Mus musculus Astrotactin-1 (Astn1) [Q61137]

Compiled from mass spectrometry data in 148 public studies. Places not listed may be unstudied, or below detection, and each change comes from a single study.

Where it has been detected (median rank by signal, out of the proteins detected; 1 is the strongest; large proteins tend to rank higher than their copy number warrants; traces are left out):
• mixed forebrain culture: no. 630 of 3300 (1 study)
• prefrontal cortex: no. 1100 of 5600 (4 studies, 900 to 1200)
• frontal cortex: no. 1200 of 5400 (2 studies, 1100 to 1200)
• dentate gyrus: no. 1100 of 4700 (1 study)
• cultured hippocampal neurons: no. 1100 of 4400 (1 study)
• thalamus: no. 1700 of 8800 (1 study)
• cerebral cortex: no. 1300 of 4800 (14 studies, middle half 1100 to 1600)
• medial prefrontal cortex: no. 970 of 2400 (1 study)
• cortex: no. 1400 of 4200 (3 studies, 1100 to 2600)
• nucleus accumbens: no. 1600 of 5400 (1 study)
• striatum: no. 1700 of 5700 (7 studies, 1100 to 2600)
• hippocampus: no. 1500 of 4300 (40 studies, middle half 1100 to 1700)
• brain: no. 1800 of 5400 (39 studies, middle half 1200 to 2100)
• corpus callosum: no. 1800 of 5100 (2 studies, 1500 to 2100)
• cortical neurons: no. 1900 of 5500 (7 studies, 920 to 4200)
• hippocampal neurons: no. 2200 of 7300 (2 studies, 1600 to 2800)
• cortical neurons (Mus musculus with West Nile virus): no. 1800 of 4800 (1 study)
• olfactory bulb: no. 1600 of 3600 (3 studies, 1400 to 2300)
• hippocampal CA pyramidal cell layer: no. 1700 of 3800 (1 study)
• hypothalamus: no. 2400 of 6300 (5 studies, 1700 to 2900)
• cortico-hippocampal neurons: no. 2100 of 3800 (1 study)
• embryonic cerebral cortex: no. 2800 of 6200 (2 studies, 2500 to 3000)
• cerebellum: no. 3100 of 6300 (2 studies, 2700 to 3400)
• primary neurons: no. 3700 of 9200 (1 study)
• spinal cord stem cell cultures: no. 2700 of 4900 (1 study)
• spinal cord neural stem cells: no. 3000 of 5400 (1 study)
• dentate gyrus granule cell layer: no. 2500 of 3700 (1 study)
• MIN6 cells: no. 3900 of 8300 (1 study)
• retina: no. 3800 of 7300 (3 studies, 3400 to 4600)
• cortical cultures: no. 2900 of 4200 (1 study)
• embryo head: no. 4900 of 7400 (1 study)

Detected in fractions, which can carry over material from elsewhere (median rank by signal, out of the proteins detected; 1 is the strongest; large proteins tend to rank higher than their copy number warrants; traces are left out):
• cerebral cortex, synaptoneurosomes: no. 360 of 8600 (1 study)
• brain, membranes: no. 410 of 4300 (2 studies, 380 to 440)
• brain, synaptic vesicles: no. 360 of 3100 (1 study)
• forebrain, integral membranes: no. 320 of 1900 (1 study)
• hippocampus, FACS-sorted mossy fiber synaptosomes: no. 490 of 2400 (1 study)
• prefrontal cortex, synaptic membranes: no. 650 of 3100 (1 study)
• hippocampus, synaptic membranes: no. 660 of 2900 (1 study)
• hippocampus, synaptosomes: no. 940 of 5000 (3 studies, 730 to 1500)
• cerebral cortex, synaptosomes: no. 1100 of 6400 (2 studies, 720 to 1500)
• brain, synaptoneurosomes: no. 950 of 4300 (1 study)
• synaptosomes: no. 830 of 3000 (1 study)
• cortical neuron neurites, neurites: no. 1300 of 4500 (1 study)
• cortical neuron soma, soma: no. 1500 of 5800 (1 study)
• striatum, synaptosomes: no. 2100 of 7800 (1 study)

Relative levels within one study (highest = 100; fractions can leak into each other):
• brain 100, kidney 19, liver 15
• cerebral cortex 100, hippocampus 76, cerebellum 30
• brain 100, liver 15, kidney 13
• dorsal spinal cord 100, dorsal root ganglion 32
• frontal cortex 100, hippocampus 93, olfactory bulb 73, septum 67, down to cerebellum 16

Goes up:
• Astn2 knockout vs wild type, in cerebellum of P21 mice: 1.8x (n=7)

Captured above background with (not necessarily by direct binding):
• anti-IgLON5 antibody-induced IgLON5 cluster proximity labeling vs control IgG labeling, in primary hippocampal neurons from wild-type neonatal mice cultured to DIV12, biotinylated by antibody-guided proximity labeling: 6.1x (n=4)

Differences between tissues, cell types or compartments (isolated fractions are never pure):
• brain capillary fraction vs whole brain lysate, in Mus musculus: 4.4x lower (n=4)
• isolated brain endothelial cells vs full brain tissue, in Mus musculus: 150x lower (n=4)
• cerebellum vs hippocampus, males, in Mus musculus synaptic membranes: 6.7x lower (n=4)
• cerebellum vs frontal cortex, in Mus musculus: 6.2x lower (n=8)
• dentate gyrus granule cells vs CA pyramidal cells, in Mus musculus: 2x lower (n=2)
• dorsal spinal cord vs dorsal root ganglia, in Mus musculus: 3.1x higher (n=6)
• kidney vs brain, in Mus musculus: 5.2x lower (n=2)
• kidney vs brain, in Mus musculus: 7.7x lower (n=2)
• liver vs brain, in Mus musculus: 6.5x lower (n=2)
• liver vs brain, in Mus musculus: 6.9x lower (n=2)

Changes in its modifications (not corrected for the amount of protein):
• S326+S327 phosphorylation (Q61137): TrkC D240A;D242A knock-in vs wild type, in cortex of 4-6 week-old mice: 1.4x lower (n=4)
• S376 phosphorylation (Q61137): high KCl (56 mM, 5 min) vs low KCl (5.6 mM, 5 min), in cultured hippocampal neurons from mouse embryos (DIV21): 1.5x lower (n=4)
• S376+S379 phosphorylation (Q61137): TrkC D240A;D242A knock-in vs wild type, in cortex of 4-6 week-old mice: 1.4x higher (n=4)
• S379 phosphorylation (Q61137): high KCl (56 mM, 5 min) vs low KCl (5.6 mM, 5 min), in cultured hippocampal neurons from mouse embryos (DIV21): 1.5x lower (n=4)
• S903 phosphorylation (Q61137): pilocarpine-induced status epilepticus vs mock treatment, both 24 h after, diazepam given to both, in hippocampus of adult male C57BL/6N mice: 1.4x lower (n=4)
• S906 phosphorylation (Q61137): pilocarpine-induced status epilepticus vs mock treatment, both 24 h after, diazepam given to both, in hippocampus of adult male C57BL/6N mice: 1.7x lower (n=4)